Cell growth-regulating nucleolar protein (Lyar), Mus musculus (entries 1 to 163 of 326)

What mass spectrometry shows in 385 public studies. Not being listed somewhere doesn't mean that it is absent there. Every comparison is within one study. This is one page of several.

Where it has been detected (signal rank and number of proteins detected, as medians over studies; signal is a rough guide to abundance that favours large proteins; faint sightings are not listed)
- round spermatids	#200 of 6100 (2 studies)
- KP-1 cells	#180 of 3600 (1 study)
- pancreatic cancer organoids	#350 of 5100 (1 study)
- E0771 cells	#380 of 6000 (1 study)
- lymph node T cells	#430 of 7000 (1 study)
- lung adenocarcinoma cells	#440 of 5500 (1 study)
- blood progenitor cells	#610 of 8300 (1 study)
- Pfa1 cells	#450 of 4100 (1 study)
- colon epithelium (Mus musculus with Citrobacter rodentium)	#580 of 6300 (1 study)
- MH22a cells	#610 of 6300 (1 study)
- BMA3.1A7 cells	#600 of 5500 (1 study)
- B16-F10 cells	#750 of 7400 (1 study)
- Hoxb8 progenitor cells	#610 of 4800 (1 study)
- neuroblastoma tumor	#810 of 8200 (2 studies, 680 to 950)
- Ba/F3 cells	#630 of 4900 (3 studies, 340 to 640)
- immortalized macrophages	#640 of 4900 (1 study)
- ML-1 cells	#760 of 7000 (1 study)
- rod photoreceptors	#300 of 1100 (1 study)
- spermatogonia	#720 of 5900 (2 studies, 280 to 1200)
- pre-B cells	#530 of 3100 (1 study)
- embryo head	#820 of 7400 (1 study)
- Hoxb8-FL cells	#490 of 2600 (1 study)
- MutuDC cells	#800 of 6400 (1 study)
- CD8+ T cells	#830 of 6500 (14 studies, middle half 570 to 1800)
- NSC-34 cells	#810 of 6300 (1 study)
- LLC cells	#760 of 5500 (1 study)
- gastruloids	#730 of 5000 (1 study)
- retinal progenitor cells	#720 of 4700 (1 study)
- preCFU-E bone marrow progenitors	#730 of 4400 (1 study)
- embryo	#850 of 5700 (1 study)
- testis	#820 of 5200 (9 studies, middle half 440 to 1800)
- head	#890 of 5800 (1 study)
- posterior presomitic mesoderm	#1000 of 7400 (1 study)
- LM3 cells	#890 of 5800 (1 study)
- embryonic stem cells	#830 of 4900 (26 studies, middle half 640 to 1000)
- small cell lung cancer cells	#900 of 5700 (1 study)
- CGR8 cells	#930 of 6000 (1 study)
- muscle satellite cells	#620 of 2700 (1 study)
- spermatocytes	#1000 of 7000 (1 study)
- CT26 cells	#590 of 2100 (1 study)
- hematopoietic progenitor cells	#1100 of 6600 (1 study)
- KPK cells	#790 of 3700 (1 study)
- pluripotent stem cells	#1100 of 7000 (1 study)
- anterior presomitic mesoderm	#1200 of 7500 (1 study)
- J774A.1 cells	#1100 of 5900 (1 study)
- T cells	#1100 of 6800 (2 studies, 840 to 1400)
- IMG microglial cells	#1200 of 7700 (2 studies, 880 to 1600)
- MEF cells	#1000 of 5100 (1 study)
- neural retina	#1100 of 6200 (2 studies, 950 to 1200)
- NIH-3T3 cells	#990 of 4900 (7 studies, 350 to 1500)
- Neuro-2a cells	#1100 of 5200 (4 studies, 770 to 1200)
- retina	#920 of 3800 (14 studies, middle half 560 to 1000)
- cortical cultures	#500 of 1100 (1 study)
- intestinal organoids	#1000 of 4600 (3 studies, 1000 to 2200)
- fetal liver HSPCs	#940 of 3800 (1 study)
- somites	#1300 of 7500 (1 study)
- bone marrow pro/pre-B cells	#1000 of 4200 (1 study)
- B16 cells	#1200 of 5600 (1 study)
- hepatoma cells	#1500 of 8600 (1 study)
- LSK hematopoietic stem and progenitor cells	#640 of 1500 (1 study)
- RIL-175 cells	#710 of 1900 (1 study)
- cytotoxic T cells	#1300 of 6600 (5 studies, 830 to 1500)
- preMegE bone marrow progenitors	#1100 of 4200 (1 study)
- T-cell blasts	#1100 of 4100 (1 study)
- CD4+ T cells	#1400 of 7100 (7 studies, 1100 to 3600)
- CLU177 cells	#1100 of 4100 (1 study)
- N9 microglia	#1400 of 6300 (1 study)
- lineage-negative bone marrow cells	#1100 of 4000 (1 study)
- kidney medullary cells	#1200 of 4200 (1 study)
- pancreatic cancer cells	#1500 of 7100 (1 study)
- BV-2 cells	#1400 of 6100 (4 studies, 290 to 1800)
- Pfa1 embryonic fibroblasts	#800 of 1900 (1 study)
- hematopoietic stem cells	#1300 of 5100 (2 studies, 920 to 1700)
- leukemia stem cells	#1400 of 6100 (2 studies, 730 to 2200)
- mIMCD-3 cells	#1300 of 5100 (2 studies, 630 to 2000)
- naive CD8+ T cells	#1300 of 4700 (2 studies)
- AML cells	#1400 of 5600 (1 study)
- thymus	#1700 of 7800 (3 studies, 1700 to 2000)
- fibroblasts	#1500 of 6400 (2 studies, 940 to 2100)
- RAW264.7 cells (Mus musculus with Streptococcus suis)	#1000 of 2800 (1 study)
- activated B cells	#1700 of 7800 (2 studies, 1200 to 2200)
- osteoclasts	#1200 of 3400 (1 study)
- embryonic fibroblasts	#1500 of 5500 (23 studies, middle half 800 to 2100)
- immortalized bone marrow-derived macrophages	#1400 of 4800 (4 studies, 1100 to 1800)
- Hepa 1-6 cells	#1600 of 6100 (2 studies, 1300 to 2000)
- mast cells	#1700 of 6600 (1 study)
- primary myoblasts	#1500 of 5000 (2 studies, 670 to 2300)
- colon epithelial cells	#1600 of 5800 (4 studies, 1200 to 3200)
- Y1 cells	#1200 of 3400 (1 study)
- RAW264.7 cells	#1600 of 5100 (4 studies, 950 to 2400)
- neural stem cells	#1400 of 4000 (3 studies, 570 to 2200)
- C2C12 cells	#1900 of 7200 (1 study)
- MPC3 cells	#1100 of 2500 (1 study)
- Th2 cells	#1900 of 7200 (2 studies, 1200 to 2700)
- skin fibroblasts	#1700 of 5400 (1 study)
- cortical projection neurons	#880 of 1400 (1 study)
- pancreas	#2000 of 7000 (3 studies, 1800 to 2200)
- bone marrow inflammatory monocytes	#1900 of 6700 (1 study)
- muscle stem cells	#1800 of 5900 (2 studies, 480 to 3200)
- bone marrow monocytes	#1500 of 4100 (1 study)
- glomerular endothelial cells	#1500 of 4000 (1 study)
- spleen	#2100 of 7500 (9 studies, middle half 1900 to 3000)
- NCU10K cells	#1500 of 3600 (1 study)
- mammary tumor cells	#1400 of 2800 (2 studies, 1000 to 1700)
- lung tumor	#1700 of 4400 (1 study)
- hepatocytes	#2100 of 6600 (3 studies, 810 to 2400)
- blood basophils	#1600 of 3700 (1 study)
- activated T cells	#1300 of 2300 (1 study)
- blastocyst	#1800 of 4400 (3 studies, 1200 to 2000)
- lung tumor-derived cells	#1100 of 1800 (1 study)
- liver sinusoidal endothelial cells	#2100 of 6500 (1 study)
- mammary xenograft tumor (Homo sapiens with Mus musculus)	#2400 of 8100 (1 study)
- spleen B cells	#2100 of 5900 (2 studies, 2000 to 2200)
- intestinal epithelial cells	#2300 of 7300 (1 study)
- tenocytes	#2200 of 6200 (1 study)
- C2C12 myoblasts	#1100 of 1700 (1 study)
- activated splenocytes	#2000 of 5000 (1 study)
- bEnd.3 cells	#2100 of 5300 (2 studies, 1800 to 2300)
- spinal cord neural stem cells	#2100 of 5400 (1 study)
- activated CD4+ T cells	#2000 of 4600 (2 studies, 1800 to 2200)
- natural killer cells	#2000 of 4600 (2 studies)
- cortical neurons (Mus musculus with West Nile virus)	#2100 of 4800 (1 study)
- microglia	#2500 of 7000 (3 studies, 440 to 4800)
- AML12 cells	#1900 of 4100 (3 studies, 1400 to 2700)
- B cells	#2400 of 6000 (3 studies, 1200 to 2500)
- peritoneal exudate cells	#2200 of 4700 (1 study)
- cardiac outflow tract	#2500 of 6200 (1 study)
- Th17 cells	#2100 of 4600 (2 studies, 1100 to 3200)
- cancer-associated fibroblasts	#2400 of 5500 (1 study)
- bone marrow	#2600 of 6200 (3 studies, 1800 to 3000)
- marginal zone B cells	#2300 of 4900 (1 study)
- forebrain excitatory neurons	#2300 of 4700 (1 study)
- splenic marginal zone B cells	#2300 of 4900 (1 study)
- spinal cord stem cell cultures	#2400 of 4900 (1 study)
- intestine	#3000 of 7800 (2 studies, 2700 to 3300)
- pelvis	#2700 of 6100 (1 study)
- bone marrow-derived macrophages	#2900 of 7000 (4 studies, 1900 to 5100)
- bone marrow neutrophils	#2000 of 3400 (1 study)
- 8-cell embryo	#2200 of 3900 (2 studies, 1700 to 2700)
- naive CD4+ T cells	#1900 of 3100 (1 study)
- femur	#2800 of 6200 (1 study)
- forearm bone	#2800 of 6400 (1 study)
- mesangial cells	#2100 of 3500 (1 study)
- lens	#2000 of 3200 (1 study)
- GT1-7 cells	#2200 of 3700 (1 study)
- small intestine	#2800 of 6000 (2 studies, 2700 to 2900)
- liver-recruited macrophages	#2500 of 4600 (1 study)
- colon	#3300 of 8200 (4 studies, 2200 to 4100)
- cortical astrocytes	#2900 of 6500 (1 study)
- mini-oocytes	#2800 of 6000 (1 study)
- forebrain	#3200 of 7600 (1 study)
- podocytes	#2700 of 5500 (2 studies, 2000 to 3400)
- peritoneal mast cells	#2500 of 4700 (1 study)
- small intestine epithelium	#2600 of 4900 (1 study)
- full-grown oocytes	#2400 of 3800 (2 studies, 2000 to 2700)
- diaphragm	#3100 of 6100 (1 study)
- peritoneal macrophages	#3200 of 6800 (1 study)
- induced regulatory T cells	#2400 of 3800 (1 study)
- Paneth cells	#2700 of 4600 (1 study)
- neocortex	#2900 of 5100 (1 study)
- paw skin	#3300 of 6900 (2 studies, 3100 to 3600)
- cortical neurons	#3000 of 5500 (5 studies, 1900 to 3200)
- Paneth cells (Mus musculus with Salmonella enterica)	#2800 of 4600 (1 study)